== Proteins captured by sulfur(VI) fluoride kinase probe 5h in live human Jurkat T cells, compared with DMSO ==

Probe 5h is an alkyne-tagged analogue of the kinase probe XO44. It carries a pan-kinase inhibitor scaffold fitted with a sulfur(VI) fluoride electrophile, a group that can covalently modify lysine, tyrosine, histidine and serine side chains; the design aims at the conserved catalytic lysine in the kinase ATP pocket. Jurkat T-leukaemia cells were treated with 2 µM probe or DMSO vehicle for 1 h in serum-free medium and then lysed. Labelled proteins were attached to biotin by click chemistry, pulled down on NeutrAvidin beads and quantified by label-free DIA mass spectrometry, so higher signal means more protein captured by the probe.

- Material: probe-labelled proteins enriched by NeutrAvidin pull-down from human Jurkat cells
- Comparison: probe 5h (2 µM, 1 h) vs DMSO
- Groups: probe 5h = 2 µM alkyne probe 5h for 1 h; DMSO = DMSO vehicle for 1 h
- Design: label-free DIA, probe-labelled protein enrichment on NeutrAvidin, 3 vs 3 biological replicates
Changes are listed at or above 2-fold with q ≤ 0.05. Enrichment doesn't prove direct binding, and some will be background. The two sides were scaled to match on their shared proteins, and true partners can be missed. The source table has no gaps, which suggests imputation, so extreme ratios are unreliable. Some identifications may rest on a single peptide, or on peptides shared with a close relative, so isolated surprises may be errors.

Of 4737 proteins compared, 1 was enriched.

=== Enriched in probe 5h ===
Gene name	Protein name	Fold change	Replicates agreeing	q
CDK2	Cyclin-dependent kinase 2	4.9×	3/3	0.03

Cyclin-dependent kinase 2 passes the strict test, which fits a probe built to react with the catalytic lysine of kinases. The electrophile on 5h is among the less intrinsically reactive of the sulfur(VI) fluorides tested, which is consistent with a narrow capture profile.